TSFM (Elongation factor Ts, mitochondrial), Bos taurus

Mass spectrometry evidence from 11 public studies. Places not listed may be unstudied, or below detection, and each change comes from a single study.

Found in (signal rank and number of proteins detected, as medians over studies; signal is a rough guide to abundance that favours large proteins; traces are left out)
• 4-6 cell embryo	rank 290 of 1600 (1 study)
• oocytes	rank 240 of 840 (1 study)
• 8-12 cell embryo	rank 500 of 1600 (1 study)
• blastocyst	rank 610 of 2000 (1 study)
• embryo	rank 640 of 1700 (1 study)
• rumen epithelium	rank 1100 of 3000 (1 study)
• granulosa cells	rank 1400 of 4100 (1 study)
• kidney	rank 1700 of 5200 (1 study)
• myoblasts	rank 1600 of 4800 (1 study)
• anterior pituitary	rank 2300 of 3800 (1 study)
• testis	rank 2700 of 4400 (1 study)
• arcuate nucleus	rank 2900 of 4300 (1 study)

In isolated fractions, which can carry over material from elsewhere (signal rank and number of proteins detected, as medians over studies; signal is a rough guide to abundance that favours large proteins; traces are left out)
• heart, mitochondria	rank 250 of 3500 (1 study)